== Staphylococcus aureus proteins enriched by nitroimidazole probe ABP1 at 2 µM versus DMSO ==

Live Staphylococcus aureus cells were exposed to ABP1, a clickable activity-based probe derived from an indolin-2-one nitroimidazole antibiotic. After lysis, proteins the probe had covalently labelled were tagged with biotin by click chemistry and enriched on avidin beads. Cells given only the DMSO solvent were processed the same way to show background binding to the beads. Nitroimidazoles are thought to become reactive toward proteins once their nitro group is reduced inside the cell.

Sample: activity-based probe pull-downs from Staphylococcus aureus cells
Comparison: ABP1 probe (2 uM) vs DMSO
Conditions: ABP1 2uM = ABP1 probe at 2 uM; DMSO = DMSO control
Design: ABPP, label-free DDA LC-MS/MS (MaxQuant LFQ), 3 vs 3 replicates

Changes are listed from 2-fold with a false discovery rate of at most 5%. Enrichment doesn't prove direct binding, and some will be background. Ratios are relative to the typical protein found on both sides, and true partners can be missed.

Of 869 proteins compared, 2 were enriched.

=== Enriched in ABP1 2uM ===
mraZ – Transcriptional regulator MraZ  2.5-fold, 3/3 agree, q=0.01
rpmI – Large ribosomal subunit protein bL35  2.4-fold, 3/3 agree, q=0.01

The cell-division regulator MraZ and ribosomal protein bL35 pass the threshold, each about 2.5-fold above background. This suggests the probe labels little at this dose, and both hits should be treated as tentative.  Abundant ribosomal proteins are also frequent sources of nonspecific carry-over in bead enrichments.